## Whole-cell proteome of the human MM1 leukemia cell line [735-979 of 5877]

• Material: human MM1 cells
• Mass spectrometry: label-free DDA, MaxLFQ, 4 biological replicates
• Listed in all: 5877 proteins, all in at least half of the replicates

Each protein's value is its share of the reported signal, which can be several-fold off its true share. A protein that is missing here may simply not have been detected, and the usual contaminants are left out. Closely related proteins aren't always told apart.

• SMC2 [280 ppm]
• CNPY3 [280 ppm]
• TSPO [280 ppm]
• CNPY2 [280 ppm]
• PSPC1 [280 ppm]
• WDR11 [280 ppm]
• RBM39 [280 ppm]
• AIMP2 [280 ppm]
• TMEM43 [280 ppm]
• ZC3HAV1 [280 ppm]
• MICAL1 [280 ppm]
• RHOG [280 ppm]
• SUCLG2 [280 ppm]
• PAFAH1B3 [270 ppm]
• API5 [270 ppm]
• DNM2 [270 ppm]
• TWF2 [270 ppm]
• TCOF1 [270 ppm]
• VPS35 [270 ppm]
• SLC25A1 [270 ppm]
• SRP9 [270 ppm]
• LACTB2 [270 ppm]
• HSD17B11 [270 ppm]
• APOBR [270 ppm]
• BLVRB [270 ppm]
• STXBP2 [270 ppm]
• MBNL1 [270 ppm]
• ARCN1 [270 ppm]
• GLOD4 [270 ppm]
• IDI1 [270 ppm]
• VPS13C [270 ppm]
• NOMO2/NOMO3 [270 ppm]
• ABCF1 [270 ppm]
• LTA4H [270 ppm]
• RPS6KA1 [260 ppm]
• IPO7 [260 ppm]
• FAU [260 ppm]
• LBR [260 ppm]
• UQCRH [260 ppm]
• SMARCC1 [260 ppm]
• NOP58 [260 ppm]
• CAPN1 [260 ppm]
• PSMB7 [260 ppm]
• TOMM70 [260 ppm]
• PLEK [260 ppm]
• SAE1 [260 ppm]
• PDS5A [260 ppm]
• OGDH [260 ppm]
• RAP1B/RAP1BL [260 ppm]
• GSTK1 [260 ppm]
• IRF2BP2 [260 ppm]
• EIF3E [260 ppm]
• PSMA4 [260 ppm]
• CRIP1 [260 ppm]
• HTATSF1 [260 ppm]
• EIF3G [260 ppm]
• IARS2 [260 ppm]
• LRPAP1 [260 ppm]
• SSR4 [260 ppm]
• AKR1B1 [260 ppm]
• USP7 [260 ppm]
• EDF1 [260 ppm]
• CLTA [260 ppm]
• TOP1 [260 ppm]
• USO1 [250 ppm]
• PSMB9 [250 ppm]
• ARFGEF1 [250 ppm]
• MTA2 [250 ppm]
• LARP1 [250 ppm]
• HMGN1 [250 ppm]
• APEH [250 ppm]
• RCSD1 [250 ppm]
• STAT1 [250 ppm]
• RAB14 [250 ppm]
• SAR1A [250 ppm]
• ADH5 [250 ppm]
• PRPF6 [250 ppm]
• DEK [250 ppm]
• SEPTIN6 [250 ppm]
• NUP98 [250 ppm]
• MAPK1 [250 ppm]
• GMFG [250 ppm]
• P4HA1 [250 ppm]
• PNN [250 ppm]
• CYBB [250 ppm]
• GOT2 [250 ppm]
• TCERG1 [250 ppm]
• TPSAB1/TPSB2 [240 ppm]
• DDX18 [240 ppm]
• COX5B [240 ppm]
• CPT1A [240 ppm]
• RPL30 [240 ppm]
• H2AC21 [240 ppm]
• RTRAF [240 ppm]
• C1QBP [240 ppm]
• GSTO1 [240 ppm]
• APMAP [240 ppm]
• SRGN [240 ppm]
• PLPBP [240 ppm]
• COMMD2 [240 ppm]
• SRM [240 ppm]
• FMNL1 [240 ppm]
• MADD [240 ppm]
• RAB10 [240 ppm]
• SAFB2 [240 ppm]
• BUB3 [240 ppm]
• ECHS1 [240 ppm]
• EIF4A3 [240 ppm]
• DDX46 [230 ppm]
• EIF4E [230 ppm]
• FDFT1 [230 ppm]
• MSH6 [230 ppm]
• FTL [230 ppm]
• FARSA [230 ppm]
• DLST [230 ppm]
• AIMP1 [230 ppm]
• PDHA1 [230 ppm]
• ADSL [230 ppm]
• TBRG4 [230 ppm]
• U2SURP [230 ppm]
• BTF3 [230 ppm]
• SQOR [230 ppm]
• PSMC5 [230 ppm]
• GLB1 [230 ppm]
• GRK2 [230 ppm]
• ZNF207 [230 ppm]
• MTREX [230 ppm]
• ATXN2L [230 ppm]
• RAB27A [230 ppm]
• GSS [230 ppm]
• GUSB [230 ppm]
• AIP [230 ppm]
• NCAPD2 [230 ppm]
• VASP [230 ppm]
• DNAJB11 [230 ppm]
• PPP2CA [220 ppm]
• MOGS [220 ppm]
• NUP205 [220 ppm]
• MYBBP1A [220 ppm]
• FKBP1A [220 ppm]
• GFM1 [220 ppm]
• HPRT1 [220 ppm]
• SNU13 [220 ppm]
• AK3 [220 ppm]
• NAP1L1 [220 ppm]
• GRPEL1 [220 ppm]
• NSFL1C [220 ppm]
• EIF3D [220 ppm]
• TOP2A [220 ppm]
• PRMT1 [220 ppm]
• THOC2 [220 ppm]
• TMED9 [220 ppm]
• ATP2A2 [220 ppm]
• CLEC11A [220 ppm]
• MDC1 [220 ppm]
• NEK9 [220 ppm]
• RBM8A [220 ppm]
• TUBB8/TUBB8B [220 ppm]
• ATP1B3 [220 ppm]
• CIP29 [220 ppm]
• EIF5 [220 ppm]
• BID [220 ppm]
• PSMC3 [220 ppm]
• UHRF1 [220 ppm]
• CD68 [220 ppm]
• ATXN10 [220 ppm]
• EIF2A [220 ppm]
• SNRPA [220 ppm]
• VBP1 [220 ppm]
• NOP2 [210 ppm]
• SUCLG1 [210 ppm]
• H1-4 [210 ppm]
• NUTF2 [210 ppm]
• VRK1 [210 ppm]
• MTCH2 [210 ppm]
• ADSS2 [210 ppm]
• RUFY1 [210 ppm]
• PGM1 [210 ppm]
• OSTF1 [210 ppm]
• PPIF [210 ppm]
• SRP72 [210 ppm]
• ATP13A1 [210 ppm]
• RPL22 [210 ppm]
• AKR1A1 [210 ppm]
• SWAP70 [210 ppm]
• PSME3 [210 ppm]
• SH3KBP1 [210 ppm]
• OGFOD2 [210 ppm]
• UBE2D3/UBE2D2 [210 ppm]
• NSUN2 [210 ppm]
• PRKAR1A [210 ppm]
• CUL4A [210 ppm]
• MTAP [210 ppm]
• GNG5 [210 ppm]
• RBM25 [210 ppm]
• PDHB [210 ppm]
• TARDBP [210 ppm]
• MRE11 [210 ppm]
• STOML2 [210 ppm]
• CPSF6 [210 ppm]
• HSD17B12 [210 ppm]
• NOLC1 [210 ppm]
• PDAP1 [210 ppm]
• SEC61A1 [210 ppm]
• EIF4A2 [210 ppm]
• SART1 [210 ppm]
• H6PD [210 ppm]
• SON [210 ppm]
• HSP90AB2P [200 ppm]
• SLC25A5 [200 ppm]
• RPS29 [200 ppm]
• SYMPK [200 ppm]
• SNRPG/SNRPGP15 [200 ppm]
• ACTL6A [200 ppm]
• TFAM [200 ppm]
• ELOB [200 ppm]
• CADM1 [200 ppm]
• SAP18 [200 ppm]
• BSG [200 ppm]
• DAP [200 ppm]
• TBL1XR1 [200 ppm]
• ACY1 [200 ppm]
• TRIM25 [200 ppm]
• HEATR1 [200 ppm]
• ASAH1 [200 ppm]
• EIF1AY [200 ppm]
• SYK [200 ppm]
• SEC22B [200 ppm]
• UBTF [200 ppm]
• CLINT1 [200 ppm]
• ECPAS [200 ppm]
• EIF3K [200 ppm]
• DLAT [200 ppm]
• HDAC1 [200 ppm]
• PABPN1/BCL2L2 [200 ppm]
• NDUFA4 [200 ppm]
• FKBP5 [200 ppm]
• PDCD4 [200 ppm]
• SATB1 [200 ppm]
• CDC5L [200 ppm]
• SPN [200 ppm]
• UCHL3 [200 ppm]
• SUN2 [200 ppm]
• PFAS [200 ppm]
• PCNP [200 ppm]